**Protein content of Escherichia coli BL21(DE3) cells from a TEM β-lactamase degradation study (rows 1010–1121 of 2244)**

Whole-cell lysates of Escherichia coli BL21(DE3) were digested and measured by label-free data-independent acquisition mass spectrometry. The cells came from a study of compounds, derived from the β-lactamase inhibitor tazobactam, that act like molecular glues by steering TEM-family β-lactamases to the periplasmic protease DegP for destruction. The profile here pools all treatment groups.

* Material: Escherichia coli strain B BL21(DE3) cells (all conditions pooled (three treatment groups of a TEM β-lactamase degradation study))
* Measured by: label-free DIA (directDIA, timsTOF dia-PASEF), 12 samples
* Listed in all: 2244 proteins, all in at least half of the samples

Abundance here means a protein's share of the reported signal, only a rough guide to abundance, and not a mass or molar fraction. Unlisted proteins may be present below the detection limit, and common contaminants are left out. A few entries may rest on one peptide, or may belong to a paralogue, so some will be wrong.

{"Rank": 1010, "Gene": "yrdA", "Name": "Protein YrdA", "Amount (ppm)": 68, "Detected in": "12/12"}
{"Rank": 1011, "Gene": "yqjI", "Name": "Transcriptional regulator YqjI", "Amount (ppm)": 68, "Detected in": "12/12"}
{"Rank": 1012, "Gene": "yaiI", "Name": "UPF0178 protein YaiI", "Amount (ppm)": 68, "Detected in": "12/12"}
{"Rank": 1013, "Gene": "pbpG", "Name": "D-alanyl-D-alanine endopeptidase", "Amount (ppm)": 68, "Detected in": "12/12"}
{"Rank": 1014, "Gene": "hisF", "Name": "Imidazole glycerol phosphate synthase subunit HisF", "Amount (ppm)": 67, "Detected in": "12/12"}
{"Rank": 1015, "Gene": "mutM", "Name": "Formamidopyrimidine-DNA glycosylase", "Amount (ppm)": 67, "Detected in": "12/12"}
{"Rank": 1016, "Gene": "asnB", "Name": "Asparagine synthetase B [glutamine-hydrolyzing]", "Amount (ppm)": 67, "Detected in": "12/12"}
{"Rank": 1017, "Gene": "queD", "Name": "6-carboxy-5,6,7,8-tetrahydropterin synthase", "Amount (ppm)": 67, "Detected in": "12/12"}
{"Rank": 1018, "Gene": "yghA", "Name": "Uncharacterized oxidoreductase YghA", "Amount (ppm)": 67, "Detected in": "12/12"}
{"Rank": 1019, "Gene": "argE", "Name": "Acetylornithine deacetylase", "Amount (ppm)": 66, "Detected in": "12/12"}
{"Rank": 1020, "Gene": "mnmG", "Name": "tRNA uridine 5-carboxymethylaminomethyl modification enzyme MnmG", "Amount (ppm)": 66, "Detected in": "12/12"}
{"Rank": 1021, "Gene": "ydbK", "Name": "Probable pyruvate-flavodoxin oxidoreductase", "Amount (ppm)": 66, "Detected in": "12/12"}
{"Rank": 1022, "Gene": "oppF", "Name": "Oligopeptide transport ATP-binding protein OppF", "Amount (ppm)": 66, "Detected in": "12/12"}
{"Rank": 1023, "Gene": "rpsO", "Name": "Small ribosomal subunit protein uS15", "Amount (ppm)": 66, "Detected in": "12/12"}
{"Rank": 1024, "Gene": "rimL", "Name": "Ribosomal-protein-serine acetyltransferase", "Amount (ppm)": 66, "Detected in": "12/12"}
{"Rank": 1025, "Gene": "panE", "Name": "2-dehydropantoate 2-reductase", "Amount (ppm)": 66, "Detected in": "12/12"}
{"Rank": 1026, "Gene": "dld", "Name": "Quinone-dependent D-lactate dehydrogenase", "Amount (ppm)": 66, "Detected in": "12/12"}
{"Rank": 1027, "Gene": "sapA", "Name": "Probable ABC transporter periplasmic-binding protein SapA", "Amount (ppm)": 66, "Detected in": "12/12"}
{"Rank": 1028, "Gene": "ldcA", "Name": "Murein tetrapeptide carboxypeptidase", "Amount (ppm)": 65, "Detected in": "12/12"}
{"Rank": 1029, "Gene": "queE", "Name": "7-carboxy-7-deazaguanine synthase", "Amount (ppm)": 65, "Detected in": "11/12"}
{"Rank": 1030, "Gene": "pepP", "Name": "Xaa-Pro aminopeptidase", "Amount (ppm)": 65, "Detected in": "12/12"}
{"Rank": 1031, "Gene": "yibL", "Name": "Uncharacterized protein YibL", "Amount (ppm)": 65, "Detected in": "12/12"}
{"Rank": 1032, "Gene": "yjjG", "Name": "Pyrimidine 5'-nucleotidase YjjG", "Amount (ppm)": 64, "Detected in": "12/12"}
{"Rank": 1033, "Gene": "cra", "Name": "Catabolite repressor/activator", "Amount (ppm)": 64, "Detected in": "12/12"}
{"Rank": 1034, "Gene": "yhbO", "Name": "Protein/nucleic acid deglycase 2", "Amount (ppm)": 64, "Detected in": "12/12"}
{"Rank": 1035, "Gene": "ratA", "Name": "Ribosome association toxin RatA", "Amount (ppm)": 64, "Detected in": "10/12"}
{"Rank": 1036, "Gene": "otsA", "Name": "Trehalose-6-phosphate synthase", "Amount (ppm)": 64, "Detected in": "12/12"}
{"Rank": 1037, "Gene": "yeaE", "Name": "Methylglyoxal reductase YeaE", "Amount (ppm)": 64, "Detected in": "12/12"}
{"Rank": 1038, "Gene": "lacI", "Name": "Lactose operon repressor", "Amount (ppm)": 64, "Detected in": "12/12"}
{"Rank": 1039, "Gene": "rnpA", "Name": "Ribonuclease P protein component", "Amount (ppm)": 64, "Detected in": "12/12"}
{"Rank": 1040, "Gene": "rsmB", "Name": "Ribosomal RNA small subunit methyltransferase B", "Amount (ppm)": 64, "Detected in": "12/12"}
{"Rank": 1041, "Gene": "aroB", "Name": "3-dehydroquinate synthase", "Amount (ppm)": 64, "Detected in": "12/12"}
{"Rank": 1042, "Gene": "yecF", "Name": "Uncharacterized protein YecF", "Amount (ppm)": 64, "Detected in": "11/12"}
{"Rank": 1043, "Gene": "dcyD", "Name": "D-cysteine desulfhydrase", "Amount (ppm)": 64, "Detected in": "12/12"}
{"Rank": 1044, "Gene": "yobA", "Name": "Protein YobA", "Amount (ppm)": 63, "Detected in": "12/12"}
{"Rank": 1045, "Gene": "clpS", "Name": "ATP-dependent Clp protease adapter protein ClpS", "Amount (ppm)": 63, "Detected in": "12/12"}
{"Rank": 1046, "Gene": "yjhU", "Name": "Uncharacterized transcriptional regulator YjhU", "Amount (ppm)": 63, "Detected in": "12/12"}
{"Rank": 1047, "Gene": "rlmB", "Name": "23S rRNA (guanosine-2'-O-)-methyltransferase RlmB", "Amount (ppm)": 63, "Detected in": "12/12"}
{"Rank": 1048, "Gene": "aldB", "Name": "Aldehyde dehydrogenase B", "Amount (ppm)": 63, "Detected in": "12/12"}
{"Rank": 1049, "Gene": "metH", "Name": "Methionine synthase", "Amount (ppm)": 63, "Detected in": "12/12"}
{"Rank": 1050, "Gene": "mnmE", "Name": "tRNA modification GTPase MnmE", "Amount (ppm)": 63, "Detected in": "12/12"}
{"Rank": 1051, "Gene": "emtA", "Name": "Endo-type membrane-bound lytic murein transglycosylase A", "Amount (ppm)": 62, "Detected in": "12/12"}
{"Rank": 1052, "Gene": "eutL", "Name": "Bacterial microcompartment shell protein EutL", "Amount (ppm)": 62, "Detected in": "12/12"}
{"Rank": 1053, "Gene": "dnaG", "Name": "DNA primase", "Amount (ppm)": 61, "Detected in": "12/12"}
{"Rank": 1054, "Gene": "yhdE", "Name": "dTTP/UTP pyrophosphatase", "Amount (ppm)": 61, "Detected in": "12/12"}
{"Rank": 1055, "Gene": "folB", "Name": "Dihydroneopterin aldolase", "Amount (ppm)": 61, "Detected in": "12/12"}
{"Rank": 1056, "Gene": "relA", "Name": "GTP pyrophosphokinase", "Amount (ppm)": 60, "Detected in": "12/12"}
{"Rank": 1057, "Gene": "yrfG", "Name": "GMP/IMP nucleotidase YrfG", "Amount (ppm)": 60, "Detected in": "12/12"}
{"Rank": 1058, "Gene": "nirD", "Name": "Nitrite reductase (NADH) small subunit", "Amount (ppm)": 60, "Detected in": "12/12"}
{"Rank": 1059, "Gene": "trxC", "Name": "Thioredoxin 2", "Amount (ppm)": 60, "Detected in": "12/12"}
{"Rank": 1060, "Gene": "ulaB", "Name": "Ascorbate-specific PTS system EIIB component", "Amount (ppm)": 60, "Detected in": "12/12"}
{"Rank": 1061, "Gene": "roxA", "Name": "Ribosomal protein uL16 3-hydroxylase", "Amount (ppm)": 59, "Detected in": "12/12"}
{"Rank": 1062, "Gene": "yihM", "Name": "Uncharacterized protein YihM", "Amount (ppm)": 59, "Detected in": "12/12"}
{"Rank": 1063, "Gene": "ybhC", "Name": "Putative acyl-CoA thioester hydrolase YbhC", "Amount (ppm)": 59, "Detected in": "12/12"}
{"Rank": 1064, "Gene": "xylF", "Name": "D-xylose-binding periplasmic protein", "Amount (ppm)": 59, "Detected in": "12/12"}
{"Rank": 1065, "Gene": "rimP", "Name": "Ribosome maturation factor RimP", "Amount (ppm)": 59, "Detected in": "12/12"}
{"Rank": 1066, "Gene": "cca", "Name": "Multifunctional CCA protein", "Amount (ppm)": 58, "Detected in": "12/12"}
{"Rank": 1067, "Gene": "yieP", "Name": "Uncharacterized HTH-type transcriptional regulator YieP", "Amount (ppm)": 58, "Detected in": "12/12"}
{"Rank": 1068, "Gene": "rapZ", "Name": "RNase adapter protein RapZ", "Amount (ppm)": 58, "Detected in": "12/12"}
{"Rank": 1069, "Gene": "coaD", "Name": "Phosphopantetheine adenylyltransferase", "Amount (ppm)": 58, "Detected in": "12/12"}
{"Rank": 1070, "Gene": "hyaB", "Name": "Hydrogenase-1 large chain", "Amount (ppm)": 58, "Detected in": "12/12"}
{"Rank": 1071, "Gene": "fic", "Name": "Probable protein adenylyltransferase Fic", "Amount (ppm)": 58, "Detected in": "12/12"}
{"Rank": 1072, "Gene": "yjjV", "Name": "Uncharacterized metal-dependent hydrolase YjjV", "Amount (ppm)": 57, "Detected in": "12/12"}
{"Rank": 1073, "Gene": "nagD", "Name": "Ribonucleotide monophosphatase NagD", "Amount (ppm)": 57, "Detected in": "11/12"}
{"Rank": 1074, "Gene": "btuF", "Name": "Vitamin B12-binding protein", "Amount (ppm)": 57, "Detected in": "12/12"}
{"Rank": 1075, "Gene": "kdsD", "Name": "Arabinose 5-phosphate isomerase KdsD", "Amount (ppm)": 57, "Detected in": "12/12"}
{"Rank": 1076, "Gene": "frdA", "Name": "Fumarate reductase flavoprotein subunit", "Amount (ppm)": 57, "Detected in": "12/12"}
{"Rank": 1077, "Gene": "trpR", "Name": "Trp operon repressor", "Amount (ppm)": 57, "Detected in": "12/12"}
{"Rank": 1078, "Gene": "rpoE", "Name": "ECF RNA polymerase sigma-E factor", "Amount (ppm)": 57, "Detected in": "12/12"}
{"Rank": 1079, "Gene": "elaA", "Name": "Protein ElaA", "Amount (ppm)": 57, "Detected in": "12/12"}
{"Rank": 1080, "Gene": "ybjN", "Name": "Uncharacterized protein YbjN", "Amount (ppm)": 57, "Detected in": "12/12"}
{"Rank": 1081, "Gene": "ypfH", "Name": "Esterase YpfH", "Amount (ppm)": 56, "Detected in": "12/12"}
{"Rank": 1082, "Gene": "nth", "Name": "Endonuclease III", "Amount (ppm)": 56, "Detected in": "12/12"}
{"Rank": 1083, "Gene": "phoB", "Name": "Phosphate regulon transcriptional regulatory protein PhoB", "Amount (ppm)": 56, "Detected in": "12/12"}
{"Rank": 1084, "Gene": "menF", "Name": "Isochorismate synthase MenF", "Amount (ppm)": 56, "Detected in": "12/12"}
{"Rank": 1085, "Gene": "ysgA", "Name": "Putative carboxymethylenebutenolidase", "Amount (ppm)": 56, "Detected in": "12/12"}
{"Rank": 1086, "Gene": "cbpA", "Name": "Curved DNA-binding protein", "Amount (ppm)": 56, "Detected in": "12/12"}
{"Rank": 1087, "Gene": "moeB", "Name": "Molybdopterin-synthase adenylyltransferase", "Amount (ppm)": 56, "Detected in": "12/12"}
{"Rank": 1088, "Gene": "glpC", "Name": "Anaerobic glycerol-3-phosphate dehydrogenase subunit C", "Amount (ppm)": 55, "Detected in": "12/12"}
{"Rank": 1089, "Gene": "yebV", "Name": "Uncharacterized protein YebV", "Amount (ppm)": 55, "Detected in": "12/12"}
{"Rank": 1090, "Gene": "agaV", "Name": "N-acetylgalactosamine-specific phosphotransferase enzyme IIB component 2", "Amount (ppm)": 55, "Detected in": "12/12"}
{"Rank": 1091, "Gene": "hisC", "Name": "Histidinol-phosphate aminotransferase", "Amount (ppm)": 54, "Detected in": "12/12"}
{"Rank": 1092, "Gene": "ygjH", "Name": "tRNA-binding protein YgjH", "Amount (ppm)": 54, "Detected in": "12/12"}
{"Rank": 1093, "Gene": "ade", "Name": "Adenine deaminase", "Amount (ppm)": 53, "Detected in": "12/12"}
{"Rank": 1094, "Gene": "yejK", "Name": "Nucleoid-associated protein YejK", "Amount (ppm)": 53, "Detected in": "12/12"}
{"Rank": 1095, "Gene": "nrdD", "Name": "Anaerobic ribonucleoside-triphosphate reductase", "Amount (ppm)": 53, "Detected in": "12/12"}
{"Rank": 1096, "Gene": "lpoA", "Name": "Penicillin-binding protein activator LpoA", "Amount (ppm)": 53, "Detected in": "12/12"}
{"Rank": 1097, "Gene": "sbcB", "Name": "Exodeoxyribonuclease I", "Amount (ppm)": 53, "Detected in": "12/12"}
{"Rank": 1098, "Gene": "sufE", "Name": "Cysteine desulfuration protein SufE", "Amount (ppm)": 53, "Detected in": "12/12"}
{"Rank": 1099, "Gene": "nuoC", "Name": "NADH-quinone oxidoreductase subunit C/D", "Amount (ppm)": 53, "Detected in": "12/12"}
{"Rank": 1100, "Gene": "ybaV", "Name": "Uncharacterized protein YbaV", "Amount (ppm)": 53, "Detected in": "12/12"}
{"Rank": 1101, "Gene": "entB", "Name": "Enterobactin synthase component B", "Amount (ppm)": 53, "Detected in": "12/12"}
{"Rank": 1102, "Gene": "yajC", "Name": "Sec translocon accessory complex subunit YajC", "Amount (ppm)": 53, "Detected in": "12/12"}
{"Rank": 1103, "Gene": "gsk", "Name": "Guanosine-inosine kinase", "Amount (ppm)": 53, "Detected in": "12/12"}
{"Rank": 1104, "Gene": "rlmF", "Name": "Ribosomal RNA large subunit methyltransferase F", "Amount (ppm)": 52, "Detected in": "12/12"}
{"Rank": 1105, "Gene": "ygeY", "Name": "Uncharacterized protein YgeY", "Amount (ppm)": 52, "Detected in": "12/12"}
{"Rank": 1106, "Gene": "rbn", "Name": "Ribonuclease BN", "Amount (ppm)": 52, "Detected in": "12/12"}
{"Rank": 1107, "Gene": "glcG", "Name": "Protein GlcG", "Amount (ppm)": 52, "Detected in": "12/12"}
{"Rank": 1108, "Gene": "ydhV", "Name": "Uncharacterized oxidoreductase YdhV", "Amount (ppm)": 51, "Detected in": "12/12"}
{"Rank": 1109, "Gene": "ilvD", "Name": "Dihydroxy-acid dehydratase", "Amount (ppm)": 51, "Detected in": "12/12"}
{"Rank": 1110, "Gene": "menE", "Name": "2-succinylbenzoate--CoA ligase", "Amount (ppm)": 51, "Detected in": "12/12"}
{"Rank": 1111, "Gene": "nudK", "Name": "GDP-mannose pyrophosphatase", "Amount (ppm)": 51, "Detected in": "12/12"}
{"Rank": 1112, "Gene": "nanY", "Name": "2,7-anhydro-N-acetylneuraminate hydratase", "Amount (ppm)": 51, "Detected in": "12/12"}
{"Rank": 1113, "Gene": "hisD", "Name": "Histidinol dehydrogenase", "Amount (ppm)": 51, "Detected in": "12/12"}
{"Rank": 1114, "Gene": "ilvB", "Name": "Acetolactate synthase isozyme 1 large subunit", "Amount (ppm)": 50, "Detected in": "12/12"}
{"Rank": 1115, "Gene": "ydgJ", "Name": "Uncharacterized oxidoreductase YdgJ", "Amount (ppm)": 50, "Detected in": "12/12"}
{"Rank": 1116, "Gene": "selB", "Name": "Selenocysteine-specific elongation factor", "Amount (ppm)": 50, "Detected in": "12/12"}
{"Rank": 1117, "Gene": "lexA", "Name": "LexA repressor", "Amount (ppm)": 50, "Detected in": "12/12"}
{"Rank": 1118, "Gene": "sdiA", "Name": "Regulatory protein SdiA", "Amount (ppm)": 50, "Detected in": "12/12"}
{"Rank": 1119, "Gene": "lpxA", "Name": "Acyl-[acyl-carrier-protein]--UDP-N-acetylglucosamine O-acyltransferase", "Amount (ppm)": 50, "Detected in": "12/12"}
{"Rank": 1120, "Gene": "bamB", "Name": "Outer membrane protein assembly factor BamB", "Amount (ppm)": 50, "Detected in": "12/12"}
{"Rank": 1121, "Gene": "dcuR", "Name": "Transcriptional regulatory protein DcuR", "Amount (ppm)": 50, "Detected in": "12/12"}